== Prefoldin subunit 2 (pfd-2), Caenorhabditis elegans [Q9N5M2] ==

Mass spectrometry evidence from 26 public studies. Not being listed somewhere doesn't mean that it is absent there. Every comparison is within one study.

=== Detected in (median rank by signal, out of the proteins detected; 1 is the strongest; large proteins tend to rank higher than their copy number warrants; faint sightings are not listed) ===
- larva: #660 of 3300 (1 study)
- embryo: #530 of 1900 (1 study)
- whole animal: #950 of 4300 (3 studies, 670 to 1200)
- dauer larva: #880 of 3100 (1 study)
- whole body: #1100 of 4900 (8 studies, middle half 750 to 1400)
- whole organism: #1100 of 4100 (6 studies, 470 to 2300)
- adult worm: #890 of 2100 (1 study)
- gonad: #1100 of 2500 (1 study)
- L4 larva: #1400 of 3800 (2 studies, 1100 to 1600)
- intestine: #1300 of 2100 (1 study)
- young adult: #2400 of 5200 (2 studies, 2200 to 2500)

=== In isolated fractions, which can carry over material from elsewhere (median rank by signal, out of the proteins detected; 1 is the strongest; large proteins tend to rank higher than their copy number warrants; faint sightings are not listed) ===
- whole-animal lysate, soluble fraction: #1200 of 4000 (1 study)

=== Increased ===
- day 5 vs day 1 of adulthood, wild type — whole adult C. elegans worms — 2.2-fold (n=4)

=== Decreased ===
- adult day 12 vs adult day 2, both control RNAi — whole adult Caenorhabditis elegans worms fed E. coli HT115 — 1.6-fold (n=5)

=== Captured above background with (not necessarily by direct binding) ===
- UNC-45-miniTurbo proximity labelling vs UNC-45-FLAG negative control — streptavidin pull-downs from young adult Caenorhabditis elegans with transgenes expressed in body wall muscle — quantified only in UNC-45 miniTurbo (n=5)
- UNC-45-miniTurbo proximity labelling vs muscle cytosolic TurboID — streptavidin pull-downs from young adult Caenorhabditis elegans with transgenes expressed in body wall muscle — quantified only in UNC-45 miniTurbo (n=5)

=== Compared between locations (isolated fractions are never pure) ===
- gonad vs intestine — Caenorhabditis elegans — 5.8-fold higher (n=3)